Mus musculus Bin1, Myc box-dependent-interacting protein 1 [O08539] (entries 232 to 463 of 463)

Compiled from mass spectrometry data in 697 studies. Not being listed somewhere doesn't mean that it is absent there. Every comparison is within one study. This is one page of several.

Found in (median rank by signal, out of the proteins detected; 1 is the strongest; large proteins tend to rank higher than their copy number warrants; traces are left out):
- bone marrow monocytes: rank 2100 of 4100 (1 study)
- pancreatic cancer organoids: rank 2300 of 5100 (1 study)
- liver: rank 2400 of 5300 (58 studies, middle half 1800 to 2800)
- glomerulus: rank 2600 of 6300 (3 studies, 2200 to 4200)
- thoracic aorta: rank 3000 of 7900 (1 study)
- preMegE bone marrow progenitors: rank 2200 of 4200 (1 study)
- cancer-associated fibroblasts: rank 2500 of 5500 (1 study)
- lineage-negative bone marrow cells: rank 2200 of 4000 (1 study)
- Hoxb8-FL cells: rank 1800 of 2600 (1 study)
- neocortex: rank 2500 of 5100 (1 study)
- bEnd.3 cells: rank 2600 of 5300 (2 studies, 2400 to 2700)
- heart: rank 2600 of 5500 (3 studies, 990 to 3800)
- T-cell blasts: rank 2300 of 4100 (1 study)
- kidney: rank 2800 of 6300 (14 studies, middle half 2000 to 3400)
- blood basophils: rank 2200 of 3700 (1 study)
- NSC-34 cells: rank 2900 of 6300 (1 study)
- testis: rank 3400 of 8900 (2 studies, 2600 to 4200)
- liver endothelial cells: rank 2300 of 4100 (1 study)
- cecum: rank 2400 of 4200 (1 study)
- hippocampal graft (Homo sapiens with Mus musculus): rank 3400 of 7600 (1 study)
- embryo: rank 2900 of 5700 (1 study)
- hematopoietic progenitor cells: rank 3300 of 6600 (1 study)
- Th17 cells: rank 3100 of 6000 (1 study)
- calvaria: rank 2700 of 4600 (1 study)
- leukemia stem cells: rank 3200 of 6100 (2 studies, 820 to 5600)
- astrocytes: rank 3400 of 6800 (2 studies, 2800 to 4000)
- glomerular endothelial cells: rank 2600 of 4000 (1 study)
- bone marrow inflammatory monocytes: rank 3400 of 6700 (1 study)
- colon (Mus musculus with Citrobacter rodentium): rank 2900 of 4700 (1 study)
- blood myeloid cells: rank 3400 of 6000 (1 study)
- kidney tubules: rank 3500 of 6600 (1 study)
- mini-oocytes: rank 3400 of 6000 (1 study)
- gastruloids: rank 3300 of 5500 (1 study)
- Hoxb8-derived macrophages: rank 2900 of 4300 (1 study)
- jejunum: rank 3300 of 5400 (3 studies, 2400 to 3400)
- distal colon: rank 3600 of 6000 (1 study)
- heart left ventricle: rank 3400 of 5100 (1 study)
- Hoxb8 progenitor cells: rank 3300 of 4800 (1 study)
- colon epithelial cells: rank 3600 of 5800 (4 studies, 2700 to 4100)
- left ventricle: rank 3400 of 4900 (1 study)
- embryonic stem cells: rank 3600 of 5400 (6 studies, 1300 to 4600)
- proximal colon: rank 3700 of 5900 (1 study)
- colon epithelium (Mus musculus with Citrobacter rodentium): rank 4100 of 6300 (1 study)
- cardiac outflow tract: rank 4200 of 6200 (1 study)
- MIN6 cells: rank 5100 of 8300 (1 study)

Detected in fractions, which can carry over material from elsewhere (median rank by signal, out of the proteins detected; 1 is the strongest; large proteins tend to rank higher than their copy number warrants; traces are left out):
- skeletal muscle, soluble fraction: rank 84 of 3100 (1 study)
- brain, synaptoneurosomes: rank 140 of 4300 (1 study)
- gastrocnemius muscle, soluble fraction: rank 150 of 4300 (1 study)
- cerebral cortex, synaptic fraction: rank 97 of 1700 (1 study)
- brain and spinal cord, myelin: rank 170 of 4400 (1 study)
- striatum synaptosomes, synaptosomes: rank 130 of 2500 (1 study)
- cerebral cortex, synaptoneurosomes: rank 190 of 5500 (2 studies)
- triceps brachii muscle, soluble fraction: rank 71 of 720 (1 study)
- skeletal muscle, myofibrillar fraction: rank 110 of 1100 (1 study)
- striatum, synaptosomes: rank 290 of 7800 (1 study)
- brain, myelin: rank 94 of 640 (3 studies, 53 to 100)
- hippocampus, cytosol: rank 340 of 7800 (1 study)
- brain, membranes: rank 240 of 3700 (4 studies, 150 to 260)
- cerebral cortex, synaptosomes: rank 320 of 6400 (2 studies, 290 to 360)
- C2C12 myotubes, culture medium: rank 150 of 1200 (1 study)
- cortical neuron neurites, neurites: rank 300 of 4500 (1 study)
- brain, synaptic vesicles: rank 260 of 3100 (1 study)
- skeletal muscle, cytosol: rank 180 of 1500 (1 study)
- brain, mitochondria: rank 250 of 2700 (2 studies, 190 to 310)
- hippocampus, synaptosomes: rank 300 of 3900 (6 studies, 180 to 580)
- spinal cord, insoluble fraction: rank 290 of 3800 (1 study)
- triceps brachii muscle, myofibrillar fraction: rank 100 of 460 (1 study)
- hippocampus, FACS-sorted mossy fiber synaptosomes: rank 250 of 2400 (1 study)
- cerebral cortex, cytosol: rank 480 of 8200 (1 study)
- forebrain, integral membranes: rank 240 of 1900 (1 study)
- synaptosomes: rank 270 of 2300 (2 studies, 260 to 280)
- primary myoblasts, cytoplasm: rank 360 of 3800 (1 study)
- brain, amyloid plaques: rank 150 of 610 (1 study)
- striatum, crude synaptosomes: rank 180 of 830 (1 study)
- hippocampus, soluble fraction: rank 240 of 1500 (1 study)
- cerebellum, synaptic membranes: rank 350 of 3000 (1 study)
- brain, synaptosomes: rank 270 of 1800 (1 study)
- hippocampus, P2 membrane fraction: rank 340 of 2900 (1 study)
- MH-S cells, extracellular vesicles: rank 430 of 4300 (1 study)
- skeletal muscle, insoluble fraction: rank 280 of 1800 (1 study)
- induced regulatory T cells, cell surface: rank 330 of 2400 (1 study)
- hippocampus, synaptic membranes: rank 370 of 2900 (1 study)
- blood plasma, extracellular vesicles: rank 270 of 1500 (1 study)
- skeletal muscle, integral membranes: rank 230 of 1100 (1 study)
- bone marrow, cytoplasm: rank 700 of 7300 (1 study)
- C2C12 cells, cytoplasm: rank 710 of 6900 (1 study)
- cortical neuron soma, soma: rank 660 of 5800 (1 study)
- inferior colliculus, synaptosome-enriched P2 fraction: rank 610 of 4700 (1 study)
- prefrontal cortex, synaptic membranes: rank 520 of 3100 (1 study)
- retina outer nuclear layer, outer nuclear layer: rank 590 of 3200 (1 study)
- striatum, synaptic membranes: rank 510 of 2400 (1 study)
- MC38 cells, culture medium: rank 460 of 1800 (1 study)
- cortical neurons, membranes: rank 530 of 2100 (1 study)
- retina photoreceptor segments, photoreceptor segments: rank 690 of 3000 (1 study)
- brain, extracellular vesicles: rank 680 of 2900 (2 studies, 310 to 1100)
- liver, post-nuclear supernatant: rank 910 of 3800 (1 study)
- astrocytes, culture medium: rank 880 of 3400 (1 study)
- retina, membranes: rank 970 of 4200 (1 study)
- frontal cortex, synaptosomes: rank 860 of 3100 (1 study)
- bone marrow, membranes: rank 1500 of 8500 (1 study)
- lung, nuclear extract: rank 1400 of 7400 (1 study)
- E0771 LM2 cells, plasma membrane: rank 950 of 3300 (1 study)
- small intestinal epithelial cells, cytosol: rank 1200 of 4900 (1 study)
- embryonic fibroblasts, membranes: rank 1100 of 3700 (1 study)
- gonadal white adipocytes, culture medium: rank 1500 of 6900 (1 study)

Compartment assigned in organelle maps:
- cytoplasm: liver

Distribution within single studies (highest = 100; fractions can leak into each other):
- telencephalon 100, cerebellum 73, spleen 55, skeletal muscle 39, down to heart 27
- brain 100, kidney 15, liver 13
- spleen 100, thymus 5, lung 1
- microglia 100, cultured microglia 55, BV-2 cells 8
- brain 100, liver 17, kidney 16
- skeletal muscle 100, brain 23, subcutaneous white adipose tissue 4, gonadal adipose tissue 3, down to heart 1
- dorsal spinal cord 100, sciatic nerve 46, paw skin 19, dorsal root ganglion 19
- fractions of 4T1 cells: 2800 g pellet 100, large extracellular vesicles 97, motile vesicles 43, small extracellular vesicles 42, down to blebbisomes 37

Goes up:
- rapamycin vs no rapamycin, both with anti-IgM + anti-CD40 + IL-4, in primary B cells from mouse lymph nodes, activated in culture: 1.6× (n=3)
- MYCi361 vs untreated, both activated, in primary B cells from mouse lymph nodes: 1.5× (n=3)
- mTOR inhibitor (5 days) vs normal E4.5, in single pre-implantation mouse embryos: 1.8× (n=4)
- FOXO inhibitor vs none, both under mTOR inhibitor for 2 days, in single pre-implantation mouse embryos: 1.6× (n=5)
- leukemia with heterozygous mutant IL7R vs control pro/pre-B cells, in sorted CD45-intermediate B220-intermediate IgM-negative pro- and pre-B cell precursors from bone marrow of mice: 2.2× (n=3)
- aged vs postnatal day 25, in brain of mice: 1.6× (n=3)
- 4 weeks vs 1 week of age, in brain of C57BL/6J mice: 2.3× (n=9)
- ZNG1 mutant vs wild type, both with Beng50, in cultured mouse cells with mutant ZNG1 vs cultured mouse cells with wild-type ZNG1: 1.5× (n=4)
- 24 h of epiblast-like cell induction vs untreated, in mouse embryonic stem cells (E14TG2a) differentiated towards epiblast-like cells: 4.8× (n=4)
- 48 h of epiblast-like cell induction vs untreated, in mouse embryonic stem cells (E14TG2a) differentiated towards epiblast-like cells: 4.5× (n=4)
- 72 h of epiblast-like cell induction vs untreated, in mouse embryonic stem cells (E14TG2a) differentiated towards epiblast-like cells: 2.8× (n=4)
- Lsd1 knockout vs wild type, in mouse CCE embryonic stem cells: 1.4× (n=4)
- 4 weeks high-fat diet then 4 weeks chow vs 8 weeks regular chow, in epididymal visceral white adipose tissue of mice: 1.7× (n=5)
- 96 h vs 0 h, in mouse embryonic stem cell-derived gastruloids: 2.2× (n=3)
- 120 h vs 0 h, in mouse embryonic stem cell-derived gastruloids: 1.9× (n=3)
- heterozygous Chchd10 mutant knock-in vs wild type, in heart tissue of mice: 2× (n=4)
- differentiated enterocyte-like state (Wnt inhibition with IWP-2) vs crypt-like state (Wnt stimulation with CHIR99021), in mini-gut organoids grown from mouse Lgr5+ intestinal stem cells in Matrigel: 3.3× (n=3)
- differentiated (Wnt inhibition, IWP-2) vs crypt-like (Wnt stimulation, CHIR99021), in mini-gut organoids grown in Matrigel from mouse Lgr5+ intestinal stem cells: 3.1× (n=3)
- hepatocyte-specific HyD-LIR-Venus expression (Alb-Cre) vs HyD-LIR flox/flox control without Cre, in livers of 5-week-old HyD-LIR flox/flox mice: 2×
- IgE and IL-33 vs untreated, in cultured primary mouse mast cells: 1.6× (n=4)
- IL-4 and IL-33 vs untreated, in cultured primary mouse mast cells: 1.9× (n=4)
- lean-mouse adipocyte EVs (ultracentrifugation) vs vehicle, in SILAC heavy-labelled mouse MIN6 insulinoma cells: 1.8× (n=4)
- Pkp2 conditional knockout vs control, in right ventricle of mice: 1.3× (n=5)
- 4 weeks vs 1 week of age, in spleen of C57BL/6J mice: 2.8× (n=10)

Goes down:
- LPS + IL-4 stimulation vs naive, in primary B cells from mouse lymph nodes, activated in culture: 2.5× (n=3)
- activated vs naive, in primary B cells from mouse lymph nodes: 2.3× (n=3)
- LPS and IL-4 (24 h) vs naive, in CD19+ B cells sorted from lymph nodes of adult C57BL/6 mice: 2.7× (n=3)
- TLR9 ligand added vs none, in wild-type B cells stimulated with anti-IgM and anti-CD40, in splenic CD23+ B cells from mice, purified and stimulated in vitro: 1.7× (n=4)
- TLR9 ligand added vs none, in Rock1 knockout B cells stimulated with anti-IgM and anti-CD40, in splenic CD23+ B cells from mice, purified and stimulated in vitro: 1.7× (n=4)
- anti-CD40 + IL-4 (40 h) vs naive, in B cells purified from lymph nodes of adult C57BL/6 mice: 3.6× (n=3)
- anti-IgM (40 h) vs naive, in B cells purified from lymph nodes of adult C57BL/6 mice: 3.7× (n=3)
- anti-IgM + anti-CD40 (40 h) vs naive, in B cells purified from lymph nodes of adult C57BL/6 mice: 4.6× (n=3)
- anti-IgM + anti-CD40 + IL-4 (40 h) vs naive, in B cells purified from lymph nodes of adult C57BL/6 mice: 6.4× (n=3)
- anti-IgM + IL-4 (40 h) vs naive, in B cells purified from lymph nodes of adult C57BL/6 mice: 5.5× (n=3)
- Zbed6 knockout vs wild type, in C2C12 mouse myoblast cells: 1.6×
- T-cadherin siRNA vs control siRNA, in C2C12 mouse myotubes: 1.5× (n=4)
- sorafenib vs DMSO, in C2C12 mouse myotubes: 2.3× (n=3)
- CD3/CD28 activation for 48 h vs non-stimulated, empty vector, in primary CD4+ T cells from mice transduced with an empty vector: 1.6× (n=4)
- CD3/CD28 stimulation for 48 h vs not stimulated, Foxk1 knockout, in CD8+ T cells from wild-type mice: 2.7× (n=4)
- wild-type C. rodentium-attached cells (6 dpi) vs uninfected, in EpCAM+ colonic epithelial cells sorted from distal colon of C57BL/6 mice: 1.6× (n=3)
- CYLD-deficient vs wild-type, day 3 of reprogramming, in mouse embryonic fibroblasts and early iPSC colonies during reprogramming with Yamanaka factors: 1.7× (n=3)
- CYLD-deficient vs wild-type, day 4 of reprogramming, in mouse embryonic fibroblasts and early iPSC colonies during reprogramming with Yamanaka factors: 2.1× (n=3)
- Lonp1 siRNA knockdown (48 h) vs non-targeting siRNA, in immortalized mouse embryonic fibroblasts: 1.8× (n=3)
- Clpp knockout plus Lonp1 knockdown vs control, in immortalized mouse embryonic fibroblasts: 1.9× (n=3)
- Lonp1 siRNA knockdown vs non-targeting siRNA, both in Clpp knockout cells, in immortalized mouse embryonic fibroblasts: 1.8× (n=3)
- 32 °C vs 37 °C, both in 350 mOsm/l medium, in quiescent primary lung fibroblasts from mice, grown to confluence in culture: 1.4× (n=2)
- APP NL-G-F knock-in vs wild type, 12 months old, in CD11b-positive microglia isolated from cerebrum of mice: 1.7× (n=3)
- monocytic MDSC vs TAM, in purified monocytic myeloid-derived suppressor cells differentiated ex vivo from bone marrow of C57BL/6 mice vs ex vivo differentiated bone marrow-derived myeloid cells of C57BL/6 mice cultured in B16F0-MCSF conditioned medium: 3.4× (n=3)
- 24 h activation with anti-CD3/CD28 vs resting, young mice, in naive CD4+ T cells purified from spleens of mice: 2× (n=3)
- Mettl9 knockout vs wild type, in neural stem cells differentiated in culture from mouse E14 embryonic stem cells: 2× (n=3)
- valinomycin vs vehicle, in mouse NIH-3T3 fibroblasts: 2.2× (n=3)
- zygotene vs leptotene spermatocytes, in sorted male germ cells from mouse testis: 2× (n=3)
- activated (CD11a-positive) vs control (CD11a-negative) CD4+ T cells, in P2rx7 knockout mice, in flow-sorted splenic CD4+ T cells from Plasmodium chabaudi-infected mice at day 6 of infection: 2.6× (n=3)
- glutamatergic neuron-specific Fbxo7 knockout vs wild type, in synaptic membrane fraction from striatum of mice: 1.9× (n=3)

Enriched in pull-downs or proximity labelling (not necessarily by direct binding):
- Arl13b-TurboID vs wild type without TurboID, in streptavidin pull-downs of biotinylated proteins from brain of adult mice: 7.1× (n=3)
- TH-Cre;Rosa26-TurboID biotinylated-protein pull-down vs wild-type without TurboID, in streptavidin pull-downs from brainstem of adult mice: 4.5× (n=3)
- doxycycline-induced V2 complementation vs no doxycycline, in BiCAP GFP-trap pull-downs of FAM134B1-Venus fragment complexes from C2C12 myotubes: 3× (n=4)
- AP-2 alpha immunoprecipitation vs control IgG immunoprecipitation, in anti-AP-2 alpha and control IgG immunoprecipitates from cerebellum of 8-week-old wild-type mice: quantified only in AP-2 alpha IP (n=4)
- BIN1 isoform 1-TurboID vs cytosolic TurboID proximity labeling, in streptavidin pull-downs of TurboID-biotinylated proteins from hippocampus-cortex of adult C57BL/6J mice expressing TurboID in neurons after 5 days of biotin in drinking water: 8× (n=9)
- BIN1 isoform 1-TurboID vs cytosolic TurboID proximity labeling, in streptavidin pull-downs of TurboID-biotinylated proteins from mouse N2a neuroblastoma cells stably expressing TurboID, labelled with 50 µM biotin for 30 min: 45× (n=3)
- Advillin-Cre TurboID vs Cre-negative control, both given biotin water, in streptavidin pull-downs from plantar paw skin of adult mice fed biotin water: quantified only in TurboID peripheral terminals (n=9)
- neurofascin-155-TurboID proximity labelling vs no-TurboID control, in streptavidin pull-downs from sternocleidomastoid muscle of biotin-injected mice: quantified only in Nfasc-TurboID (n=2)
- APEX2 labeling vs APEX2-negative control, in streptavidin pull-downs from striatum of adult mice with APEX2 expressed in dopaminergic neurons: 7.6× (n=4)

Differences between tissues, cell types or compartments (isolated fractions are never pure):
- MoVes vs large EVs, in extracellular vesicles from mouse 4T1 breast cancer cells: 2.5× lower (n=3)
- brain capillary fraction vs whole brain lysate, in Mus musculus: 4.9× lower (n=4)
- isolated brain endothelial cells vs full brain tissue, in Mus musculus: 12× lower (n=4)
- GFP-positive interneurons vs GFP-negative cells, both from sham mice, in Mus musculus: 4.8× lower (n=6)
- GFP-positive interneurons vs GFP-negative cells, both sham, in Mus musculus: 2.4× lower (n=6)
- dorsal spinal cord vs dorsal root ganglia, in Mus musculus: 5.2× higher (n=6)
- BFP-positive vs reporter-negative cells, in FACS-sorted cells from mouse embryonic stem cell-derived gastruloids: 2× lower (n=3)
- kidney vs brain, in Mus musculus: 6.8× lower (n=2)
- kidney vs brain, in Mus musculus: 6.5× lower (n=2)
- liver vs brain, in Mus musculus: 7.7× lower (n=2)
- liver vs brain, in Mus musculus: 6.1× lower (n=2)
- lung vs liver, ZT7, in Mus musculus nuclear extract: 3× higher (n=3)
- mesangial cells vs endothelial cells, in Mus musculus: 2× lower (n=5)
- sorted mast cells vs total peritoneal exudate cells, in Mus musculus: 3.5× lower (n=6)
- pDC vs cDC2, in Mus musculus: 1.6× lower (n=4)
- preCFU-E vs preMegE, both wild type, in Mus musculus: 7.7× lower (n=3)
- exosomes vs parental cell lysate, in Mus musculus T-cell blasts: 1.6× lower (n=3)
- telencephalon vs cerebellum, in Mus musculus: 1.3× higher (n=4)
- thymus vs spleen, in Mus musculus: 21× lower (n=3)

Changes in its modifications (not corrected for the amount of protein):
- S296 phosphorylation (O08539): TNF vs untreated, both insulin-stimulated, in mouse 3T3-L1 adipocytes differentiated in culture: 1.7× higher (n=4)
- S296 phosphorylation (O08539): JAK2 V617F vs wild-type JAK2, both untreated, in mouse Ba/F3 pro-B cells expressing JAK2: quantified only in V617F untreated (n=4)
- S296 phosphorylation (O08539): 72 h of epiblast-like cell induction vs untreated, in mouse embryonic stem cells (E14TG2a) differentiated towards epiblast-like cells: 3.4× higher (n=4)
- S298 phosphorylation (O08539): chronic insulin vs untreated, both insulin-stimulated, in mouse 3T3-L1 adipocytes differentiated in culture: 1.9× higher (n=4)
- S298 phosphorylation (O08539): TNF vs untreated, both insulin-stimulated, in mouse 3T3-L1 adipocytes differentiated in culture: 1.8× higher (n=4)
- S298 phosphorylation (O08539): TNF vs untreated, both unstimulated, in mouse 3T3-L1 adipocytes differentiated in culture: 1.7× higher (n=4)
- S298 phosphorylation (O08539): JAK2 V617F vs wild-type JAK2, both untreated, in mouse Ba/F3 pro-B cells expressing JAK2: quantified only in V617F untreated (n=4)
- S298 phosphorylation (O08539): 72 h of epiblast-like cell induction vs untreated, in mouse embryonic stem cells (E14TG2a) differentiated towards epiblast-like cells: 8.9× higher (n=4)
- S298 phosphorylation (O08539): long-acting glucagon analogue vs vehicle, chow diet, in liver of mice: 2.2× lower (n=4)
- S298 phosphorylation (O08539): low dose SKF vs vehicle, in striatum of mice: 4.6× lower (n=4)
- S304 phosphorylation (O08539): TNF vs untreated, both insulin-stimulated, in mouse 3T3-L1 adipocytes differentiated in culture: 1.7× higher (n=4)
- S304 phosphorylation (O08539): JAK2 V617F vs wild-type JAK2, both untreated, in mouse Ba/F3 pro-B cells expressing JAK2: quantified only in V617F untreated (n=4)
- S304 phosphorylation (O08539): 24 h of epiblast-like cell induction vs untreated, in mouse embryonic stem cells (E14TG2a) differentiated towards epiblast-like cells: 3.6× higher (n=4)
- S304 phosphorylation (O08539): 72 h of epiblast-like cell induction vs untreated, in mouse embryonic stem cells (E14TG2a) differentiated towards epiblast-like cells: 2.8× higher (n=4)
- S304 phosphorylation (O08539): long-acting glucagon analogue vs vehicle, chow diet, in liver of mice: 2.1× lower (n=4)
- S304 phosphorylation (O08539): long-acting glucagon analogue vs vehicle, wild type on high-fat diet, in liver of mice: 1.8× lower (n=4)
- S304 phosphorylation (O08539): Fgfr2 lacking exon 18 overexpression vs GFP, in mouse NMuMG mammary epithelial cells stably expressing the indicated construct: 3.7× higher (n=4)
- S324 phosphorylation (O08539): chronic insulin vs untreated, both insulin-stimulated, in mouse 3T3-L1 adipocytes differentiated in culture: 2× higher (n=4)
- S324 phosphorylation (O08539): dexamethasone vs untreated, both insulin-stimulated, in mouse 3T3-L1 adipocytes differentiated in culture: 1.9× lower (n=4)
- S324 phosphorylation (O08539): TNF vs untreated, both insulin-stimulated, in mouse 3T3-L1 adipocytes differentiated in culture: 2.4× higher (n=4)
- S324 phosphorylation (O08539): dexamethasone vs untreated, both unstimulated, in mouse 3T3-L1 adipocytes differentiated in culture: 1.9× lower (n=4)
- S324 phosphorylation (O08539): TNF vs untreated, both unstimulated, in mouse 3T3-L1 adipocytes differentiated in culture: 2× higher (n=4)
- S324 phosphorylation (O08539): Ybx1 shRNA knockdown vs non-targeting shRNA, in mouse Ba/F3 pro-B cells expressing JAK2 V617F: 2.7× lower (n=4)
- S324 phosphorylation (O08539): 72 h of epiblast-like cell induction vs untreated, in mouse embryonic stem cells (E14TG2a) differentiated towards epiblast-like cells: 2.2× higher (n=4)
- S324 phosphorylation (O08539): high KCl (56 mM, 5 min) vs low KCl (5.6 mM, 5 min), in cultured hippocampal neurons from mouse embryos (DIV21): 1.7× lower (n=4)
- S324 phosphorylation (O08539): Fgfr2 lacking exon 18 overexpression vs GFP, in mouse NMuMG mammary epithelial cells stably expressing the indicated construct: 1.8× higher (n=4)
- S324 phosphorylation (O08539): Fgfr2 lacking exon 18 vs full-length Fgfr2, in mouse NMuMG mammary epithelial cells stably expressing the indicated construct: 1.5× higher (n=4)
- S324 phosphorylation (O08539): Fgfr2 lacking exon 18 fused to Bicc1 vs full-length Fgfr2 fused to Bicc1, in mouse NMuMG mammary epithelial cells stably expressing the indicated construct: 1.5× higher (n=3)
- S332 phosphorylation (O08539): day 3 vs day 1 after plating, Erk1 R84H, in mouse NIH3T3 cell clones stably expressing human Erk1: 6.1× lower (n=3)
- S332 phosphorylation (O08539): BVD-523 vs no inhibitor, Erk1 R84S, day 3, in mouse NIH3T3 cell clones stably expressing human Erk1: 10× lower (n=3)
- S332 phosphorylation (O08539): full-length Fgfr2 overexpression vs GFP, in mouse NMuMG mammary epithelial cells stably expressing the indicated construct: 1.7× higher (n=4)
- S332 phosphorylation (O08539): Fgfr2 lacking exon 18 overexpression vs GFP, in mouse NMuMG mammary epithelial cells stably expressing the indicated construct: 3.1× higher (n=4)
- S332 phosphorylation (O08539): Fgfr2 lacking exon 18 vs full-length Fgfr2, in mouse NMuMG mammary epithelial cells stably expressing the indicated construct: 1.7× higher (n=4)
- S334 phosphorylation (O08539): HBSS starvation (1 h) vs fed DMEM, in ULK1-re-expressing cells, in ULK1/ULK2 double knockout mouse embryonic fibroblasts: 1.7× higher (n=5)
- T308 phosphorylation (O08539): compound 258 (2 h) vs vehicle (2 h), in muscle bundles of mice: 2.9× lower (n=5)
- T308 phosphorylation (O08539): compound 258 (30 min) vs vehicle (30 min), in muscle bundles of mice: 2.1× lower (n=5)